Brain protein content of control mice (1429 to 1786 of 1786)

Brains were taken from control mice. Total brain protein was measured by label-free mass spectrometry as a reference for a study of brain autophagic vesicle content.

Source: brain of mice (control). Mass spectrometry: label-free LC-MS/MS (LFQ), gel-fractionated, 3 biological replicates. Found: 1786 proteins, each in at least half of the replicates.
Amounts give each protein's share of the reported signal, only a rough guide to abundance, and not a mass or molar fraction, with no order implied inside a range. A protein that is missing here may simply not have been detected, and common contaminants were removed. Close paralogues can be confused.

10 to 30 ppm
Gene,Protein
Abcf1,ATP-binding cassette sub-family F member 1
Abcg2,Broad substrate specificity ATP-binding cassette transporter ABCG2
Acap2,"Arf-GAP with coiled-coil, ANK repeat and PH domain-containing protein 2"
Ache,Acetylcholinesterase
Acin1,Apoptotic chromatin condensation inducer in the nucleus
Actr1b,Beta-centractin
Adcy3,Adenylate cyclase type 3
Adsl,Adenylosuccinate lyase
Ahcyl2,Putative adenosylhomocysteinase 3
Akap12,A-kinase anchor protein 12
Akt3,RAC-gamma serine/threonine-protein kinase
Aldh3a2,Aldehyde dehydrogenase family 3 member A2
Amigo1,Amphoterin-induced protein 1
Ankrd28,Serine/threonine-protein phosphatase 6 regulatory ankyrin repeat subunit A
Anxa7,Annexin A7
Apba2,Amyloid-beta A4 precursor protein-binding family A member 2
Apbb1,Amyloid beta precursor protein binding family B member 1
Aplp2,Amyloid beta precursor like protein 2
Arcn1,Coatomer subunit delta
Arhgef10,Rho guanine nucleotide exchange factor 10
Arhgef9,Rho guanine nucleotide exchange factor 9
Arl8b,ADP-ribosylation factor-like protein 8B
Atg2b,Autophagy-related protein 2 homolog B
Atl3,Atlastin-3
Atp5mk,"ATP synthase F(0) complex subunit k, mitochondrial"
Atp8a2,Phospholipid-transporting ATPase IB
Bcam,Basal cell adhesion molecule
Bcas1,Breast carcinoma-amplified sequence 1 homolog
Birc6,Dual E2 ubiquitin-conjugating enzyme/E3 ubiquitin-protein ligase BIRC6
Blmh,Bleomycin hydrolase
Bltp1,Bridge-like lipid transfer protein family member 1
Brsk1,Serine/threonine-protein kinase BRSK1
Brsk2,Serine/threonine-protein kinase BRSK2
C2cd5,C2 domain-containing protein 5
Cacna1c,Voltage-dependent L-type calcium channel subunit alpha-1C
Cacnb3,Voltage-dependent L-type calcium channel subunit beta-3
Cacng3,Voltage-dependent calcium channel gamma-3 subunit
Capn1,Calpain-1 catalytic subunit
Cbs,Cystathionine beta-synthase
Cc2d1a,Coiled-coil and C2 domain-containing protein 1A
Ccar1,Cell division cycle and apoptosis regulator protein 1
Ccdc22,Coiled-coil domain-containing protein 22
Cdc23,Cell division cycle protein 23 homolog
Cdh10,Cadherin-10
Cep170b,Centrosomal protein of 170 kDa protein B
Cers1,Ceramide synthase 1
Chat,Choline O-acetyltransferase
Cisd1,CDGSH iron-sulfur domain-containing protein 1
Clcn3,H(+)/Cl(-) exchange transporter 3
Clcn6,H(+)/Cl(-) exchange transporter 6
Clstn1,Calsyntenin-1
Cntn3,Contactin-3
Cntnap5a,Contactin-associated protein like 5-1
Cox4i1,"Cytochrome c oxidase subunit 4 isoform 1, mitochondrial"
Cox5b,"Cytochrome c oxidase subunit 5B, mitochondrial"
Cplx2/Cplx1,Complexin-2
Cpne3,Copine-3
Crtac1,Cartilage acidic protein 1
Csmd1,CUB and sushi domain-containing protein 1
Ctbp1,C-terminal-binding protein 1
Cul4a,Cullin-4A
Cyld,Ubiquitin carboxyl-terminal hydrolase CYLD
Dag1,Dystroglycan 1
Dbnl,Drebrin-like protein
Ddx42,ATP-dependent RNA helicase DDX42
Dgkh,Diacylglycerol kinase eta
Dgki,Diacylglycerol kinase iota
Diaph2,Protein diaphanous homolog 2
Dis3l2,DIS3-like exonuclease 2
Dlgap4,Disks large-associated protein 4
Dnajc16,DnaJ homolog subfamily C member 16
Dnajc3,DnaJ homolog subfamily C member 3
Dnajc7,DnaJ homolog subfamily C member 7
Dnpep,Aspartyl aminopeptidase
Eef1g,Elongation factor 1-gamma
Efhd2,EF-hand domain-containing protein D2
Efr3a,Protein EFR3 homolog A
Eif4a3,Eukaryotic initiation factor 4A-III
Eif4g3,Eukaryotic translation initiation factor 4 gamma 3
Elfn2,Protein phosphatase 1 regulatory subunit 29
Elmo1,Engulfment and cell motility protein 1
Elp3,Elongator complex protein 3
Enah,Protein enabled homolog
Enpp6,Glycerophosphocholine cholinephosphodiesterase ENPP6
Ephb3,Ephrin type-B receptor 3
Eps15,Epidermal growth factor receptor substrate 15
Esyt2,Extended synaptotagmin-2
Ewsr1,RNA-binding protein EWS
Fam120c,Constitutive coactivator of PPAR-gamma-like protein 2
Fam234b,Protein FAM234B
Fga,Fibrinogen alpha chain
Flrt2,Leucine-rich repeat transmembrane protein FLRT2
Fmr1,Fragile X messenger ribonucleoprotein 1
Fnbp1,Formin-binding protein 1
Fxr1,RNA-binding protein FXR1
Gabra3,Gamma-aminobutyric acid receptor subunit alpha-3
Gabrb1,Gamma-aminobutyric acid receptor subunit beta-1
Gapvd1,GTPase-activating protein and VPS9 domain-containing protein 1
Gba2,Non-lysosomal glucosylceramidase
Gemin5,Gem-associated protein 5
Gnaq,Guanine nucleotide-binding protein G(q) subunit alpha
Gnas,Guanine nucleotide-binding protein G(s) subunit alpha isoforms XLas
Gpaa1,GPI-anchor transamidase component GPAA1
Gpd1,"Glycerol-3-phosphate dehydrogenase [NAD(+)], cytoplasmic"
Gpd1l,Glycerol-3-phosphate dehydrogenase 1-like protein
Gramd1b,Protein Aster-B
Grk6,G protein-coupled receptor kinase 6
Grm4,Metabotropic glutamate receptor 4
Grm8,Metabotropic glutamate receptor 8
Hace1,E3 ubiquitin-protein ligase HACE1
Hecw2,E3 ubiquitin-protein ligase HECW2
Herc4,Probable E3 ubiquitin-protein ligase HERC4
Hip1,Huntingtin-interacting protein 1
Hook3,Protein Hook homolog 3
Hspe1,"10 kDa heat shock protein, mitochondrial"
Ica1,Islet cell autoantigen 1
Ilvbl,2-hydroxyacyl-CoA lyase 2
Ipo4,Importin-4
Iqsec3,IQ motif and SEC7 domain-containing protein 3
Irgq,Immunity-related GTPase family Q protein
Itgam,Integrin alpha-M
Kcnc2/Kcnc4,Voltage-gated potassium channel KCNC2
Kcnc3,Voltage-gated potassium channel KCNC3
Kcnj10,ATP-sensitive inward rectifier potassium channel 10
Kctd16,BTB/POZ domain-containing protein KCTD16
Kif5a,Kinesin heavy chain isoform 5A
Kpna4,Importin subunit alpha-3
Kpna6/Kpna1,Importin subunit alpha-7
Larp1,La-related protein 1
Lars2,"Probable leucine--tRNA ligase, mitochondrial"
Lasp1,LIM and SH3 domain protein 1
Lman1,Protein ERGIC-53
Lmbrd2,G-protein coupled receptor-associated protein LMBRD2
Lrba,Lipopolysaccharide-responsive and beige-like anchor protein
Lrrc4c,Leucine-rich repeat-containing protein 4C
Lrrc8c,Volume-regulated anion channel subunit LRRC8C
Lrrtm1,Leucine-rich repeat transmembrane neuronal protein 1
Macrod2,ADP-ribose glycohydrolase MACROD2
Mboat7,Membrane-bound acylglycerophosphatidylinositol O-acyltransferase MBOAT7
Mcam,Cell surface glycoprotein MUC18
Mdga2,MAM domain-containing glycosylphosphatidylinositol anchor protein 2
Metap2,Methionine aminopeptidase 2
Mfsd6,Major facilitator superfamily domain-containing protein 6
Mia3,Transport and Golgi organization protein 1 homolog
Mical3,[F-actin]-monooxygenase MICAL3
Mms19,MMS19 nucleotide excision repair protein homolog
Mtmr7,Phosphatidylinositol-3-phosphate phosphatase MTMR7
Nap1l1,Nucleosome assembly protein 1-like 1
Napg,Gamma-soluble NSF attachment protein
Ndrg2,Protein NDRG2
Ndufa11,NADH dehydrogenase [ubiquinone] 1 alpha subcomplex subunit 11
Ndufs2,"NADH dehydrogenase [ubiquinone] iron-sulfur protein 2, mitochondrial"
Nid1,Nidogen-1
Nid2,Nidogen-2
Nlgn4l,Neuroligin 4-like
Nova2,RNA-binding protein Nova-2
Nrbp1,Nuclear receptor-binding protein
Nrbp2,Nuclear receptor-binding protein 2
Nrgn,Neurogranin
Nrp1,Neuropilin-1
Nt5c2,Cytosolic purine 5'-nucleotidase
Nt5e,5'-nucleotidase
Ntng1,Netrin-G1
Nup133,Nuclear pore complex protein Nup133
Nup155,Nuclear pore complex protein Nup155
Oxsr1,Serine/threonine-protein kinase OSR1
P2ry12,P2Y purinoceptor 12
Park7,Parkinson disease protein 7 homolog
Pcsk2,Neuroendocrine convertase 2
Pdpk1,3-phosphoinositide-dependent protein kinase 1
Pds5b,Sister chromatid cohesion protein PDS5 homolog B
Pdxdc1,Pyridoxal-dependent decarboxylase domain-containing protein 1
Pdzd8,PDZ domain-containing protein 8
Pgs1,"CDP-diacylglycerol--glycerol-3-phosphate 3-phosphatidyltransferase, mitochondrial"
Phb1,Prohibitin 1
Phkb,Phosphorylase b kinase regulatory subunit beta
Phyhip,Phytanoyl-CoA hydroxylase-interacting protein
Plcd1,"1-phosphatidylinositol 4,5-bisphosphate phosphodiesterase delta-1"
Ppia,Peptidyl-prolyl cis-trans isomerase A
Ppip5k1,Inositol hexakisphosphate and diphosphoinositol-pentakisphosphate kinase 1
Ppp1cb/Ppp1cc/Ppp1ca,Serine/threonine-protein phosphatase PP1-beta catalytic subunit
Ppp2cb,Serine/threonine-protein phosphatase 2A catalytic subunit beta isoform
Prdx1,Peroxiredoxin-1
Prkaa1,5'-AMP-activated protein kinase catalytic subunit alpha-1
Prkar2a,cAMP-dependent protein kinase type II-alpha regulatory subunit
Psmc3,26S proteasome regulatory subunit 6A
Ptprn,Receptor-type tyrosine-protein phosphatase-like N
Ralgapa1,Ral GTPase-activating protein subunit alpha-1
Rap2a,Ras-related protein Rap-2a
Rasgrp1,RAS guanyl-releasing protein 1
Rer1,Protein RER1
Rftn2,Raftlin-2
Rgs14,Regulator of G-protein signaling 14
Rgs17,Regulator of G-protein signaling 17
Ric8a,Chaperone Ric-8A
Rmc1,Regulator of MON1-CCZ1 complex
Rnf214,RING finger protein 214
Rpl15,Large ribosomal subunit protein eL15
Rtn4r,Reticulon-4 receptor
S1pr1,Sphingosine 1-phosphate receptor 1
Scn8a,Sodium channel protein type 8 subunit alpha
Sdc3,Syndecan-3
Sec24b,"SEC24 homolog B, COPII coat complex component"
Selenbp1/Selenbp2,Methanethiol oxidase
Sema4a,Semaphorin-4A
Sestd1,SEC14 domain and spectrin repeat-containing protein 1
Sf3a1,Splicing factor 3A subunit 1
Sfxn1,Sideroflexin-1
Sirt2,NAD-dependent protein deacetylase sirtuin-2
Skic3,Superkiller complex protein 3
Slc12a9,Solute carrier family 12 member 9
Slc1a1,Excitatory amino acid transporter 3
Slc23a2,Solute carrier family 23 member 2
Slc25a1,"Tricarboxylate transport protein, mitochondrial"
Slc6a6,Sodium- and chloride-dependent taurine transporter
Slc9a7,Sodium/hydrogen exchanger 7
Slmap,Sarcolemmal membrane-associated protein
Smarca2,SWI/SNF-related matrix-associated actin-dependent regulator of chromatin subfamily A member 2
Smcr8,Guanine nucleotide exchange protein SMCR8
Snap47,Synaptosomal-associated protein 47
Snta1,Alpha-1-syntrophin
Snx4,Sorting nexin-4
Sod2,"Superoxide dismutase [Mn], mitochondrial"
Sorcs3,VPS10 domain-containing receptor SorCS3
Spart,Spartin
Srp68,Signal recognition particle subunit SRP68
Srrm1,Serine/arginine repetitive matrix protein 1
Strbp,Spermatid perinuclear RNA-binding protein
Stx12,Syntaxin-12
Stx7,Syntaxin-7
Surf4,Surfeit locus protein 4
Svop,Synaptic vesicle 2-related protein
Syt3,Synaptotagmin-3
Tbc1d17,TBC1 domain family member 17
Tbrg4,FAST kinase domain-containing protein 4
Tenm3,Teneurin-3
Tex2,Testis-expressed protein 2
Tm9sf2,Transmembrane 9 superfamily member 2
Tmem132a,Transmembrane protein 132A
Tmem94,Transmembrane protein 94
Tnpo1,Transportin-1
Trp53i11,Tumor protein p53-inducible protein 11
U2surp,U2 snRNP-associated SURP motif-containing protein
Uap1l1,UDP-N-acetylhexosamine pyrophosphorylase-like protein 1
Ube3c,Ubiquitin-protein ligase E3C
Ubr1,E3 ubiquitin-protein ligase UBR1
Upf2,Regulator of nonsense transcripts 2
Vps13d,Vacuolar protein sorting 13D
Vps35l,VPS35 endosomal protein-sorting factor-like
Vps41,Vacuolar protein sorting-associated protein 41 homolog
Wdr11,WD repeat-containing protein 11
Xkr4,XK-related protein 4
Ywhab,14-3-3 protein beta/alpha
Ywhah,14-3-3 protein eta
Zer1,Protein zer-1 homolog
Znfx1,NFX1-type zinc finger-containing protein 1
Zyg11b,Protein zyg-11 homolog B

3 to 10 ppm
Gene,Description
Aaas,Aladin
Abca2,ATP-binding cassette sub-family A member 2
Abca3,Phospholipid-transporting ATPase ABCA3
Abcb9,ABC-type oligopeptide transporter ABCB9
Abhd12,Lysophosphatidylserine lipase ABHD12
Actr3,Actin-related protein 3
Adgrb2,Adhesion G protein-coupled receptor B2
Adra2a,Alpha-2A adrenergic receptor
Agap1,"Arf-GAP with GTPase, ANK repeat and PH domain-containing protein 1"
Agk,"Acylglycerol kinase, mitochondrial"
Agps,"Alkyldihydroxyacetonephosphate synthase, peroxisomal"
Ap3b1,AP-3 complex subunit beta-1
Aqr,RNA helicase aquarius
Arhgap39,Rho GTPase-activating protein 39
Arhgdia,Rho GDP-dissociation inhibitor 1
Armc8,Armadillo repeat-containing protein 8
Atg9a,Autophagy-related protein 9A
Bcas3,BCAS3 microtubule associated cell migration factor
Celsr2,Cadherin EGF LAG seven-pass G-type receptor 2
Cmtm5,CKLF-like MARVEL transmembrane domain-containing protein 5
Cpsf6,Cleavage and polyadenylation specificity factor subunit 6
Cul9,Cullin-9
Dab2ip,Disabled homolog 2-interacting protein
Dcc,Netrin receptor DCC
Dglucy,"D-glutamate cyclase, mitochondrial"
Dhx36,ATP-dependent DNA/RNA helicase DHX36
Dner,Delta and Notch-like epidermal growth factor-related receptor
Eml6,Echinoderm microtubule-associated protein-like 6
Fhip2a,FHF complex subunit HOOK interacting protein 2A
Fxr2,RNA-binding protein FXR2
Gga1,ADP-ribosylation factor-binding protein GGA1
Gpcpd1,Glycerophosphocholine phosphodiesterase GPCPD1
Hacd2,Very-long-chain (3R)-3-hydroxyacyl-CoA dehydratase 2
Hdgfl2,Hepatoma-derived growth factor-related protein 2
Hexb,Beta-hexosaminidase subunit beta
Hspa13,Heat shock 70 kDa protein 13
Inpp5j,"Phosphatidylinositol 4,5-bisphosphate 5-phosphatase A"
Iqgap1,Ras GTPase-activating-like protein IQGAP1
Kcna6,Potassium voltage-gated channel subfamily A member 6
Kcnn2/Kcnn3,Small conductance calcium-activated potassium channel protein 2
Khdrbs1/Khdrbs2,"KH domain-containing, RNA-binding, signal transduction-associated protein 1"
Lrrc40,Leucine-rich repeat-containing protein 40
Lrrc8b,Volume-regulated anion channel subunit LRRC8B
Lrrc8d,Volume-regulated anion channel subunit LRRC8D
Map7d2,MAP7 domain-containing protein 2
Mark4,MAP/microtubule affinity-regulating kinase 4
Mars2,"Methionine--tRNA ligase, mitochondrial"
Mios,GATOR2 complex protein MIOS
Mipep,Mitochondrial intermediate peptidase
Mlc1,Membrane protein MLC1
Mta1,Metastasis-associated protein MTA1
Naa25,"N-alpha-acetyltransferase 25, NatB auxiliary subunit"
Naa35,"N-alpha-acetyltransferase 35, NatC auxiliary subunit"
Ntng2,Netrin-G2
Osbpl2,Oxysterol-binding protein-related protein 2
Pde12,"2',5'-phosphodiesterase 12"
Ppat,Amidophosphoribosyltransferase
Prex2,"Phosphatidylinositol 3,4,5-trisphosphate-dependent Rac exchanger 2 protein"
Ptpre,Receptor-type tyrosine-protein phosphatase epsilon
Ptprg,Receptor-type tyrosine-protein phosphatase gamma
Rab35,Ras-related protein Rab-35
Ranbp2,E3 SUMO-protein ligase RanBP2
Ranbp6,Ran-binding protein 6
Rictor,Rapamycin-insensitive companion of mTOR
Robo1,Roundabout homolog 1
Scfd2,Sec1 family domain-containing protein 2
Sh3kbp1,SH3 domain-containing kinase-binding protein 1
Smchd1,Structural maintenance of chromosomes flexible hinge domain-containing protein 1
Smu1,WD40 repeat-containing protein SMU1
Sorbs1,Sorbin and SH3 domain-containing protein 1
Sqstm1,Sequestosome-1
Tbce,Tubulin-specific chaperone E
Tbck,TBC domain-containing protein kinase-like protein
Tcerg1,Transcription elongation regulator 1
Tcp11l1,T-complex protein 11-like protein 1
Tfg,TFG protein
Tm9sf4,Transmembrane 9 superfamily member 4
Tmem132e,Transmembrane protein 132E
Tmem33,Transmembrane protein 33
Tpbg,Trophoblast glycoprotein
Trim32,E3 ubiquitin-protein ligase TRIM32
Trpm3,Transient receptor potential cation channel subfamily M member 3
Ttc39c,Tetratricopeptide repeat protein 39C
Tubgcp2,Gamma-tubulin complex component 2
Tubgcp3,Gamma-tubulin complex component 3
Ube4a,Ubiquitin conjugation factor E4 A
Ubr3,E3 ubiquitin-protein ligase UBR3
Ubtf,Nucleolar transcription factor 1
Ugt8,2-hydroxyacylsphingosine 1-beta-galactosyltransferase
Usp31,Ubiquitin carboxyl-terminal hydrolase
Vac14,Protein VAC14 homolog
Vps39,Vam6/Vps39-like protein
Wdr81,WD repeat-containing protein 81
Wipf3,WAS/WASL-interacting protein family member 3

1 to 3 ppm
Gene,Protein name
Asrgl1,Isoaspartyl peptidase/L-asparaginase
Cmtr1,Cap-specific mRNA (nucleoside-2'-O-)-methyltransferase 1
Hnrnpdl,Heterogeneous nuclear ribonucleoprotein D-like
Man2a2,Alpha-mannosidase 2x
Rbsn,Rabenosyn-5
Skic2,Superkiller complex protein 2
Spire1,Protein spire homolog 1